**Small molecules in lungs of female C57BL/6 mice kept in room air**

Adult female C57BL/6 mice received a saline injection and stayed in room air before their lungs were collected whole and frozen. Metabolites were extracted in acetonitrile–water and profiled by reversed-phase LC-MS in negative ion mode, with names assigned from accurate mass.

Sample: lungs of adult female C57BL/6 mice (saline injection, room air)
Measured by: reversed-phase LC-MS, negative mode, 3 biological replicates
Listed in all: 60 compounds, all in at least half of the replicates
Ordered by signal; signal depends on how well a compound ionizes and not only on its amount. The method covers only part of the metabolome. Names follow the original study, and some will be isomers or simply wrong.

Linoleic acid
Docosahexaenoic acid
Palmitoleic acid
gamma-Linolenic acid
Aspartic acid
IMP
Myristic acid
Hypoxanthine
GMP
UMP
Glutamine
Ribose 5-phosphate
Citramalic acid
Xanthine
Uric acid
trans-Aconitic acid
3-Phosphoglyceric acid
CMP
Cysteinesulfinic acid
Adenine
Pantothenic acid
Gluconic acid
Histidine
Uridine
N-Acetylaspartic acid
Pyruvic acid
Uracil
N-Acetylneuraminic acid
Phenylalanine
Serine
Tyrosine
Lysine
Aminoadipic acid
Methionine
Citrulline
ADP-glucose
CDP
UTP
S-Adenosylhomocysteine
Imidazoleacetic acid
Hydroxypyruvic acid
Pyrrole-2-carboxylic acid
N-Acetylmethionine
Retinoic acid
Proline
Orotic acid
N-Acetylasparagine
Creatinine
5-Hydroxymethyluracil
N-Acetyllysine
5-Hydroxyindoleacetic acid
Arachidic acid
CTP
Diaminopimelic acid
3-(2-Hydroxyphenyl)propanoic acid
cAMP
Guanine
N-Acetylcysteine
Cystine
Kynurenic acid

Long-chain free fatty acids dominate the signal, and nucleotides such as IMP, GMP and UMP rank relatively high alongside aspartate and glutamine.